# Protein content of human 22Rv1 prostate cancer cells carrying a control guide RNA [1-437 of 2187]

22Rv1 is a human prostate carcinoma cell line used as a model of castration-resistant disease; it expresses the androgen receptor, including splice variants. These cells carried a non-targeting control guide RNA and serve as the reference for a CRISPR system that edits the 3′ untranslated region of SPSB1 to alter its alternative polyadenylation. Whole-cell pellets were digested and analysed by label-free mass spectrometry, with proteins ranked by spectral counts.

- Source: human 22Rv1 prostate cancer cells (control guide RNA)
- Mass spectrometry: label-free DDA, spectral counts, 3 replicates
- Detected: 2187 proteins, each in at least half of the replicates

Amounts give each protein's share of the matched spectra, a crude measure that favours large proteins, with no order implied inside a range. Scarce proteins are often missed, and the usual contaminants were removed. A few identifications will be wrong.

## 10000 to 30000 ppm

| symbol | protein |
| --- | --- |
| HSPA1B | Heat shock protein family A (Hsp70) member 1B |

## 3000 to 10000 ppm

| symbol | name |
| --- | --- |
| ACTB | Actin, cytoplasmic 1 |
| DDX17 | RNA helicase |
| DHX9 | ATP-dependent RNA helicase A |
| EEF1A1 | Eukaryotic translation elongation factor 1 alpha 1 |
| EEF2 | Elongation factor 2 |
| EIF3A | Eukaryotic translation initiation factor 3 subunit A |
| ENO1 | Alpha-enolase |
| FLNA | Filamin-A |
| GAPDH | Glyceraldehyde-3-phosphate dehydrogenase |
| H4C1 | Histone H4 |
| HNRNPA1 | Heterogeneous nuclear ribonucleoprotein A1 |
| HNRNPA2B1 | Heterogeneous nuclear ribonucleoproteins A2/B1 |
| HNRNPK | Heterogeneous nuclear ribonucleoprotein K |
| HNRNPM | Heterogeneous nuclear ribonucleoprotein M |
| HNRNPU | Heterogeneous nuclear ribonucleoprotein U |
| HSP90AA1 | Heat shock protein HSP 90-alpha |
| HSP90AB1 | Heat shock protein HSP 90-beta |
| HSPA4 | Heat shock 70 kDa protein 4 |
| HSPA5 | Endoplasmic reticulum chaperone BiP |
| HSPA8 | Heat shock cognate 71 kDa protein |
| HSPA9 | Stress-70 protein, mitochondrial |
| HSPD1 | 60 kDa heat shock protein, mitochondrial |
| LMNB1 | Lamin-B1 |
| MYH9 | Myosin-9 |
| NCL | Nucleolin |
| PARP1 | Poly [ADP-ribose] polymerase 1 |
| PKM | Pyruvate kinase PKM |
| PRKDC | DNA-dependent protein kinase catalytic subunit |
| RPS27A | Ubiquitin-ribosomal protein eS31 fusion protein |
| SFPQ | Splicing factor proline and glutamine rich |
| STIP1 | Stress-induced-phosphoprotein 1 |
| TUBA1B | Tubulin alpha-1B chain |
| TUBB | Tubulin beta chain |
| UBA1 | Ubiquitin-like modifier-activating enzyme 1 |
| VIM | Vimentin |

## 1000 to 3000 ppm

| gene name | protein name |
| --- | --- |
| AARS1 | Alanine--tRNA ligase |
| ACLY | ATP-citrate synthase |
| ACTN4 | Alpha-actinin-4 |
| ADAR | Double-stranded RNA-specific adenosine deaminase |
| AHCY | Adenosylhomocysteinase |
| AK2 | Adenylate kinase 2, mitochondrial |
| ALDH18A1 | Delta-1-pyrroline-5-carboxylate synthase |
| ALDOA | Fructose-bisphosphate aldolase A |
| ANP32A | Acidic leucine-rich nuclear phosphoprotein 32 family member A |
| ANXA5 | Annexin A5 |
| ANXA6 | Annexin A6 |
| ATAD3A | ATPase family AAA domain-containing protein 3A |
| ATIC | Bifunctional purine biosynthesis protein ATIC |
| ATP1A1 | Sodium/potassium-transporting ATPase subunit alpha-1 |
| ATP5F1A | ATP synthase F(1) complex subunit alpha, mitochondrial |
| ATP5F1B | ATP synthase F(1) complex subunit beta, mitochondrial |
| CALR | Calreticulin |
| CAND1 | Cullin-associated NEDD8-dissociated protein 1 |
| CANX | Calnexin |
| CCT2 | T-complex protein 1 subunit beta |
| CCT3 | T-complex protein 1 subunit gamma |
| CCT4 | T-complex protein 1 subunit delta |
| CCT5 | T-complex protein 1 subunit epsilon |
| CCT6A | T-complex protein 1 subunit zeta |
| CCT7 | T-complex protein 1 subunit eta |
| CCT8 | T-complex protein 1 subunit theta |
| CFL1 | Cofilin-1 |
| CHD4 | Chromodomain-helicase-DNA-binding protein 4 |
| CKAP4 | Cytoskeleton-associated protein 4 |
| CKAP5 | Cytoskeleton-associated protein 5 |
| CKB | Creatine kinase B-type |
| CLTC | Clathrin heavy chain |
| DDX21 | Nucleolar RNA helicase 2 |
| DDX39B | Spliceosome RNA helicase DDX39B |
| DDX3X | RNA helicase |
| DDX5 | Probable ATP-dependent RNA helicase DDX5 |
| DHX15 | ATP-dependent RNA helicase DHX15 |
| DYNC1H1 | Cytoplasmic dynein 1 heavy chain 1 |
| EEF1G | Elongation factor 1-gamma |
| EIF3C | Eukaryotic translation initiation factor 3 subunit C |
| EIF4A1 | Eukaryotic initiation factor 4A-I |
| EIF4A3 | Eukaryotic initiation factor 4A-III |
| EIF4G1 | Eukaryotic translation initiation factor 4 gamma 1 |
| EIF5A | Eukaryotic translation initiation factor 5A |
| ELAVL1 | ELAV-like protein 1 |
| EPRS1 | Bifunctional glutamate/proline--tRNA ligase |
| EZR | Ezrin |
| FASN | Fatty acid synthase |
| FBL | rRNA 2'-O-methyltransferase fibrillarin |
| FEN1 | Flap endonuclease 1 |
| FHL1 | Four and a half LIM domains protein 1 |
| FKBP4 | Peptidyl-prolyl cis-trans isomerase FKBP4 |
| FLNB | Filamin-B |
| FUBP1 | Far upstream element-binding protein 1 |
| G3BP1 | Ras GTPase-activating protein-binding protein 1 |
| GANAB | Neutral alpha-glucosidase AB |
| GARS1 | Glycine--tRNA ligase |
| GDI2 | Rab GDP dissociation inhibitor beta |
| GLUD1 | Glutamate dehydrogenase 1, mitochondrial |
| GOT2 | Aspartate aminotransferase, mitochondrial |
| GPI | Glucose-6-phosphate isomerase |
| H1-4 | Histone H1.4 |
| H2AC18 | Histone H2A type 2-A |
| H2BC12 | Histone H2B type 1-K |
| H3C1 | Histone H3.1 |
| HADHA | Trifunctional enzyme subunit alpha, mitochondrial |
| HMGB1 | High mobility group protein B1 |
| HMGB2 | High mobility group protein B2 |
| HNRNPA3 | Heterogeneous nuclear ribonucleoprotein A3 |
| HNRNPAB | Heterogeneous nuclear ribonucleoprotein A/B |
| HNRNPC | Heterogeneous nuclear ribonucleoprotein C |
| HNRNPD | Heterogeneous nuclear ribonucleoprotein D0 |
| HNRNPF | Heterogeneous nuclear ribonucleoprotein F |
| HNRNPH1 | Heterogeneous nuclear ribonucleoprotein H1 |
| HNRNPH3 | Heterogeneous nuclear ribonucleoprotein H3 |
| HNRNPL | Heterogeneous nuclear ribonucleoprotein L |
| HNRNPR | Heterogeneous nuclear ribonucleoprotein R |
| HSP90B1 | Endoplasmin |
| HSPE1 | 10 kDa heat shock protein, mitochondrial |
| IARS1 | Isoleucine--tRNA ligase, cytoplasmic |
| IGF2BP1 | Insulin-like growth factor 2 mRNA-binding protein 1 |
| ILF2 | Interleukin enhancer-binding factor 2 |
| ILF3 | Interleukin enhancer-binding factor 3 |
| IMMT | MICOS complex subunit MIC60 |
| KHDRBS1 | KH domain-containing, RNA-binding, signal transduction-associated protein 1 |
| KHSRP | Far upstream element-binding protein 2 |
| KIF5B | Kinesin-1 heavy chain |
| KPNB1 | Importin subunit beta-1 |
| LARS1 | Leucine--tRNA ligase, cytoplasmic |
| LDHA | L-lactate dehydrogenase A chain |
| LDHB | L-lactate dehydrogenase B chain |
| LMNA | Prelamin-A/C |
| LMNB2 | Lamin-B2 |
| LRPPRC | Leucine-rich PPR motif-containing protein, mitochondrial |
| MACROH2A1 | Core histone macro-H2A.1 |
| MAT2A | S-adenosylmethionine synthase isoform type-2 |
| MATR3 | Matrin-3 |
| MCM3 | DNA replication licensing factor MCM3 |
| MCM7 | DNA replication licensing factor MCM7 |
| MDC1 | Mediator of DNA damage checkpoint protein 1 |
| MDH2 | Malate dehydrogenase, mitochondrial |
| MTHFD1 | C-1-tetrahydrofolate synthase, cytoplasmic |
| MYBBP1A | Myb-binding protein 1A |
| MYH10 | Myosin-10 |
| NAA15 | N-alpha-acetyltransferase 15, NatA auxiliary subunit |
| NASP | Nuclear autoantigenic sperm protein |
| NME1-NME2 | Nucleoside diphosphate kinase |
| NOLC1 | Nucleolar and coiled-body phosphoprotein 1 |
| NONO | Non-POU domain-containing octamer-binding protein |
| NOP2 | 28S rRNA (cytosine(4447)-C(5))-methyltransferase |
| NOP56 | Nucleolar protein 56 |
| NPM1 | Nucleophosmin |
| NSUN2 | RNA cytosine C(5)-methyltransferase NSUN2 |
| NUMA1 | Nuclear mitotic apparatus protein 1 |
| P4HB | Protein disulfide-isomerase |
| PA2G4 | Proliferation-associated protein 2G4 |
| PABPC1 | Polyadenylate-binding protein 1 |
| PARK7 | Parkinson disease protein 7 |
| PCBP1 | Poly(rC)-binding protein 1 |
| PCNA | Proliferating cell nuclear antigen |
| PDIA3 | Protein disulfide-isomerase |
| PDIA4 | Protein disulfide-isomerase A4 |
| PFN1 | Profilin-1 |
| PGAM1 | Phosphoglycerate mutase 1 |
| PGK1 | Phosphoglycerate kinase 1 |
| PHB1 | Prohibitin 1 |
| PHB2 | Prohibitin-2 |
| PHGDH | D-3-phosphoglycerate dehydrogenase |
| PLS3 | Plastin-3 |
| PPIA | Peptidyl-prolyl cis-trans isomerase A |
| PPP2R1A | Protein phosphatase 2 scaffold subunit Aalpha |
| PRDX1 | Peroxiredoxin-1 |
| PRDX2 | Peroxiredoxin-2 |
| PRDX6 | Peroxiredoxin-6 |
| PRPF19 | Pre-mRNA-processing factor 19 |
| PTBP1 | Polypyrimidine tract-binding protein 1 |
| PYGL | Glycogen phosphorylase, liver form |
| RACK1 | Small ribosomal subunit protein RACK1 |
| RAD50 | DNA repair protein RAD50 |
| RAN | GTP-binding nuclear protein Ran |
| RBMX | RNA-binding motif protein, X chromosome |
| RCC2 | Protein RCC2 |
| RPL13 | Large ribosomal subunit protein eL13 |
| RPL3 | Large ribosomal subunit protein uL3 |
| RPL4 | Large ribosomal subunit protein uL4 |
| RPL5 | Large ribosomal subunit protein uL18 |
| RPL6 | Large ribosomal subunit protein eL6 |
| RPL7 | Large ribosomal subunit protein uL30 |
| RPL7A | Large ribosomal subunit protein eL8 |
| RPS18 | Small ribosomal subunit protein uS13 |
| RPS19 | Small ribosomal subunit protein eS19 |
| RPS2 | Small ribosomal subunit protein uS5 |
| RPS3 | Small ribosomal subunit protein uS3 |
| RPS3A | Small ribosomal subunit protein eS1 |
| RPS4X | Small ribosomal subunit protein eS4, X isoform |
| RPS6 | Small ribosomal subunit protein eS6 |
| RPS9 | Small ribosomal subunit protein uS4 |
| RSL1D1 | Ribosomal L1 domain-containing protein 1 |
| RUVBL1 | RuvB-like 1 |
| RUVBL2 | RuvB-like 2 |
| SAFB | Scaffold attachment factor B1 |
| SERBP1 | SERPINE1 mRNA-binding protein 1 |
| SF3A1 | Splicing factor 3A subunit 1 |
| SF3B1 | Splicing factor 3B subunit 1 |
| SF3B2 | Splicing factor 3B subunit 2 |
| SHMT2 | Serine hydroxymethyltransferase, mitochondrial |
| SLC25A5 | ADP/ATP translocase 2 |
| SMARCA5 | SWI/SNF-related matrix-associated actin-dependent regulator of chromatin subfamily A member 5 |
| SMC1A | Structural maintenance of chromosomes protein 1A |
| SMC3 | Structural maintenance of chromosomes protein 3 |
| SND1 | Staphylococcal nuclease domain-containing protein 1 |
| SNRNP200 | U5 small nuclear ribonucleoprotein 200 kDa helicase |
| SNRNP70 | U1 small nuclear ribonucleoprotein 70 kDa |
| SOD1 | Superoxide dismutase [Cu-Zn] |
| SPTAN1 | Spectrin alpha chain, non-erythrocytic 1 |
| SPTBN1 | Spectrin beta chain, non-erythrocytic 1 |
| SRRT | Serrate RNA effector molecule homolog |
| SRSF1 | Serine/arginine-rich splicing factor 1 |
| SSB | Lupus La protein |
| SSRP1 | FACT complex subunit SSRP1 |
| SUPT16H | FACT complex subunit SPT16 |
| SYNCRIP | Synaptotagmin binding cytoplasmic RNA interacting protein |
| TAF15 | TATA-binding protein-associated factor 2N |
| TAGLN2 | Transgelin-2 |
| TCOF1 | Treacle protein |
| TCP1 | T-complex protein 1 subunit alpha |
| THRAP3 | Thyroid hormone receptor-associated protein 3 |
| TKT | Transketolase |
| TLN1 | Talin-1 |
| TMPO | Lamina-associated polypeptide 2, isoforms beta/gamma |
| TOP1 | DNA topoisomerase 1 |
| TOP2A | DNA topoisomerase 2-alpha |
| TPI1 | Triosephosphate isomerase |
| TPR | Nucleoprotein TPR |
| TRAP1 | Heat shock protein 75 kDa, mitochondrial |
| TRIM28 | Transcription intermediary factor 1-beta |
| TUFM | Elongation factor Tu, mitochondrial |
| UCHL1 | Ubiquitin carboxyl-terminal hydrolase isozyme L1 |
| UQCRC1 | Cytochrome b-c1 complex subunit 1, mitochondrial |
| VCL | Vinculin |
| VCP | Transitional endoplasmic reticulum ATPase |
| VDAC1 | Non-selective voltage-gated ion channel VDAC1 |
| VDAC2 | Non-selective voltage-gated ion channel VDAC2 |
| XRCC5 | X-ray repair cross-complementing protein 5 |
| XRCC6 | X-ray repair cross-complementing protein 6 |
| YARS1 | Tyrosine--tRNA ligase, cytoplasmic |
| YWHAE | 14-3-3 protein epsilon |
| YWHAZ | 14-3-3 protein zeta/delta |

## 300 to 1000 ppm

| symbol | protein |
| --- | --- |
| A0A590UK80 | Lethal(3)malignant brain tumor-like protein 1 |
| ABCE1 | ATP-binding cassette sub-family E member 1 |
| ABCF1 | ATP-binding cassette sub-family F member 1 |
| ACAT1 | Acetyl-CoA acetyltransferase, mitochondrial |
| ACIN1 | Apoptotic chromatin condensation inducer in the nucleus |
| ACO2 | Aconitate hydratase, mitochondrial |
| ACTC1 | Actin, alpha cardiac muscle 1 |
| AIFM1 | Apoptosis-inducing factor 1, mitochondrial |
| AKR1B1 | Aldo-keto reductase family 1 member B1 |
| ALDH7A1 | Alpha-aminoadipic semialdehyde dehydrogenase |
| ALYREF | THO complex subunit 4 |
| ANP32B | Acidic leucine-rich nuclear phosphoprotein 32 family member B |
| ANXA2 | Annexin A2 |
| API5 | Apoptosis inhibitor 5 |
| ATP2A2 | Sarcoplasmic/endoplasmic reticulum calcium ATPase 2 |
| BAZ1B | Tyrosine-protein kinase BAZ1B |
| BCLAF1 | Bcl-2-associated transcription factor 1 |
| CACYBP | Calcyclin-binding protein |
| CAP1 | Adenylyl cyclase-associated protein 1 |
| CBR1 | Carbonyl reductase [NADPH] 1 |
| CCAR2 | Cell cycle and apoptosis regulator protein 2 |
| CDC37 | Hsp90 co-chaperone Cdc37 |
| CDC5L | Cell division cycle 5-like protein |
| CKMT1A | Creatine kinase U-type, mitochondrial |
| COPA | Coatomer subunit alpha |
| CORO1C | Coronin-1C |
| CS | Citrate synthase, mitochondrial |
| CSE1L | Exportin-2 |
| CTPS1 | CTP synthase 1 |
| CTTN | Src substrate cortactin |
| CYCS | Cytochrome c |
| DARS1 | Aspartate--tRNA ligase, cytoplasmic |
| DCTN2 | Dynactin subunit 2 |
| DDB1 | DNA damage-binding protein 1 |
| DDX1 | ATP-dependent RNA helicase DDX1 |
| DDX42 | ATP-dependent RNA helicase DDX42 |
| DEK | Protein DEK |
| DIS3 | Exosome complex exonuclease RRP44 |
| DKC1 | H/ACA ribonucleoprotein complex subunit DKC1 |
| DLD | Dihydrolipoyl dehydrogenase, mitochondrial |
| DNAJA1 | DnaJ homolog subfamily A member 1 |
| DNAJC7 | DnaJ homolog subfamily C member 7 |
| EEF1D | Elongation factor 1-delta |
| EFTUD2 | 116 kDa U5 small nuclear ribonucleoprotein component |
| EIF2S1 | Eukaryotic translation initiation factor 2 subunit 1 |
| EIF2S2 | Eukaryotic translation initiation factor 2 subunit 2 |
| EIF2S3 | Eukaryotic translation initiation factor 2 subunit 3 |
| EIF3B | Eukaryotic translation initiation factor 3 subunit B |
| EIF4B | Eukaryotic translation initiation factor 4B |
| EPB41L2 | Erythrocyte membrane protein band 4.1 like 2 |
| ETFB | Electron transfer flavoprotein subunit beta |
| EWSR1 | RNA-binding protein EWS |
| FKBP3 | Peptidyl-prolyl cis-trans isomerase FKBP3 |
| FUBP3 | Far upstream element-binding protein 3 |
| FUS | RNA-binding protein FUS |
| GART | Trifunctional purine biosynthetic protein adenosine-3 |
| GLO1 | Lactoylglutathione lyase |
| GLOD4 | Glyoxalase domain-containing protein 4 |
| GOT1 | Aspartate aminotransferase, cytoplasmic |
| GSTP1 | Glutathione S-transferase P |
| GTPBP4 | GTP-binding protein 4 |
| H1-0 | Histone H1.0 |
| H1-10 | Histone H1.10 |
| H1-3 | Histone H1.3 |
| HADHB | Trifunctional enzyme subunit beta, mitochondrial |
| HCFC1 | Host cell factor 1 |
| HINT1 | Adenosine 5'-monophosphoramidase HINT1 |
| HMGB3 | High mobility group protein B3 |
| HNRNPA0 | Heterogeneous nuclear ribonucleoprotein A0 |
| HNRNPDL | Heterogeneous nuclear ribonucleoprotein D-like |
| HNRNPUL1 | Heterogeneous nuclear ribonucleoprotein U-like protein 1 |
| HNRNPUL2 | Heterogeneous nuclear ribonucleoprotein U-like protein 2 |
| HSD17B10 | 3-hydroxyacyl-CoA dehydrogenase type-2 |
| HSPH1 | Heat shock protein 105 kDa |
| HUWE1 | E3 ubiquitin-protein ligase HUWE1 |
| IDH3A | Isocitrate dehydrogenase [NAD] subunit alpha, mitochondrial |
| IMPDH | Inosine-5'-monophosphate dehydrogenase |
| IPO5 | Importin-5 |
| IQGAP1 | Ras GTPase-activating-like protein IQGAP1 |
| KPNA2 | Importin subunit alpha |
| KRT8 | Keratin, type II cytoskeletal 8 |
| KTN1 | Kinectin |
| LETM1 | Mitochondrial proton/calcium exchanger protein |
| LONP1 | Lon protease homolog, mitochondrial |
| LRRC47 | Leucine-rich repeat-containing protein 47 |
| LRRC59 | Leucine-rich repeat-containing protein 59 |
| LUC7L2 | Putative RNA-binding protein Luc7-like 2 |
| MAP4 | Microtubule-associated protein |
| MAPRE1 | Microtubule-associated protein RP/EB family member 1 |
| MARS1 | Methionine--tRNA ligase, cytoplasmic |
| MCM2 | DNA replication licensing factor MCM2 |
| MCM4 | DNA replication licensing factor MCM4 |
| MCM5 | DNA replication licensing factor MCM5 |
| MCM6 | DNA replication licensing factor MCM6 |
| MDH1 | Malate dehydrogenase, cytoplasmic |
| MKI67 | Proliferation marker protein Ki-67 |
| MSN | Moesin |
| NAP1L1 | Nucleosome assembly protein 1-like 1 |
| NPEPPS | Puromycin-sensitive aminopeptidase |
| OAT | Ornithine aminotransferase, mitochondrial |
| PABPC4 | Polyadenylate-binding protein 4 |
| PAICS | Bifunctional phosphoribosylaminoimidazole carboxylase/phosphoribosylaminoimidazole succinocarboxamide synthetase |
| PDCD6IP | Programmed cell death 6-interacting protein |
| PDHA1 | Pyruvate dehydrogenase E1 component subunit alpha |
| PDHB | Pyruvate dehydrogenase E1 component subunit beta, mitochondrial |
| PDIA6 | Protein disulfide-isomerase A6 |
| PEBP1 | Phosphatidylethanolamine-binding protein 1 |
| PFAS | Phosphoribosylformylglycinamidine synthase |
| PGD | 6-phosphogluconate dehydrogenase, decarboxylating |
| PPA1 | Inorganic pyrophosphatase |
| PPIB | Peptidyl-prolyl cis-trans isomerase B |
| PPM1G | Protein phosphatase 1G |
| PRDX3 | Thioredoxin-dependent peroxide reductase, mitochondrial |
| PRKCSH | Glucosidase 2 subunit beta |
| PRPF8 | Pre-mRNA-processing-splicing factor 8 |
| PSAT1 | Phosphoserine aminotransferase |
| PSIP1 | PC4 and SFRS1-interacting protein |
| PSMA1 | Proteasome subunit alpha type-1 |
| PSMA6 | Proteasome subunit alpha type |
| PSMC2 | 26S proteasome regulatory subunit 7 |
| PSMC4 | 26S proteasome regulatory subunit 6B |
| PSMC5 | 26S proteasome regulatory subunit 8 |
| PSMC6 | 26S proteasome regulatory subunit 10B |
| PSMD1 | 26S proteasome non-ATPase regulatory subunit 1 |
| PSMD11 | 26S proteasome non-ATPase regulatory subunit 11 |
| QARS1 | Glutamine--tRNA ligase |
| RAB1A | Ras-related protein Rab-1A |
| RAD23B | UV excision repair protein RAD23 homolog B |
| RALY | RNA-binding protein Raly |
| RANBP1 | Ran-specific GTPase-activating protein |
| RANGAP1 | Ran GTPase-activating protein 1 |
| RARS1 | Arginine--tRNA ligase, cytoplasmic |
| RBBP7 | Histone-binding protein RBBP7 |
| RBM14 | RNA-binding protein 14 |
| RBM28 | RNA-binding protein 28 |
| RBM39 | RNA-binding protein 39 |
| RCC1 | Regulator of chromosome condensation |
| RPL10 | Large ribosomal subunit protein uL16 |
| RPL10A | Large ribosomal subunit protein uL1 |
| RPL13A | Large ribosomal subunit protein uL13 |
| RPL17-C18orf32 | Large ribosomal subunit protein uL22 |
| RPL18 | Ribosomal protein L18 |
| RPL23 | Large ribosomal subunit protein uL14 |
| RPL23A | Large ribosomal subunit protein uL23 |
| RPL26 | Large ribosomal subunit protein uL24 |
| RPL8 | Large ribosomal subunit protein uL2 |
| RPLP0 | Large ribosomal subunit protein uL10 |
| RPN1 | Dolichyl-diphosphooligosaccharide--protein glycosyltransferase subunit 1 |
| RPS11 | Small ribosomal subunit protein uS17 |
| RPS13 | Small ribosomal subunit protein uS15 |
| RPS14 | Small ribosomal subunit protein uS11 |
| RPS16 | Small ribosomal subunit protein uS9 |
| RPS5 | Small ribosomal subunit protein uS7 |
| RPS7 | Small ribosomal subunit protein eS7 |
| RPS8 | Small ribosomal subunit protein eS8 |
| RPSA | Small ribosomal subunit protein uS2 |
| RRP1B | Ribosomal RNA processing protein 1 homolog B |
| RRS1 | Ribosome biogenesis regulatory protein homolog |
| RTCB | RNA-splicing ligase RtcB homolog |
| SARS1 | Serine--tRNA ligase, cytoplasmic |
| SDHA | Succinate dehydrogenase [ubiquinone] flavoprotein subunit, mitochondrial |
| SERPINH1 | Serpin H1 |
| SET | Protein SET |
| SF3A3 | Splicing factor 3A subunit 3 |
| SF3B3 | Splicing factor 3B subunit 3 |
| SFXN1 | Sideroflexin-1 |
| SLC25A3 | Solute carrier family 25 member 3 |
| SLC25A6 | ADP/ATP translocase 3 |
| SLC3A2 | Amino acid transporter heavy chain SLC3A2 |
| SMC2 | Structural maintenance of chromosomes protein 2 |
| SRRM2 | Serine/arginine repetitive matrix protein 2 |
| SRSF3 | Serine/arginine-rich splicing factor 3 |
| SRSF7 | Serine/arginine-rich splicing factor 7 |
| SRSF9 | Serine/arginine-rich splicing factor 9 |
| SSBP1 | Single-stranded DNA-binding protein, mitochondrial |
| ST13 | Hsc70-interacting protein |
| STRAP | Serine-threonine kinase receptor-associated protein |
| TALDO1 | Transaldolase |
| TARS1 | Threonine--tRNA ligase 1, cytoplasmic |
| TCERG1 | Transcription elongation regulator 1 |
| TFAM | Transcription factor A, mitochondrial |
| TPM3 | Tropomyosin alpha-3 chain |
| TUBB4B | Tubulin beta-4B chain |
| TXN | Thioredoxin |
| UBA2 | SUMO-activating enzyme subunit 2 |
| UQCRC2 | Cytochrome b-c1 complex subunit 2, mitochondrial |
| USP5 | Ubiquitin carboxyl-terminal hydrolase 5 |
| XPO1 | Exportin-1 |
| YBX1 | Y-box-binding protein 1 |
| YBX3 | Y-box-binding protein 3 |
| YWHAB | 14-3-3 protein beta/alpha |
| YWHAG | 14-3-3 protein gamma |
| ZNF326 | DBIRD complex subunit ZNF326 |

Chaperones (HSPA1B, HSP90AA1, HSPD1, HSPA8), cytoskeletal proteins and nuclear RNA-binding proteins such as the hnRNPs lead the list, as expected for a proliferating cancer line. The DNA repair kinase PRKDC and PARP1 also rank high, as does the proliferation marker TOP2A.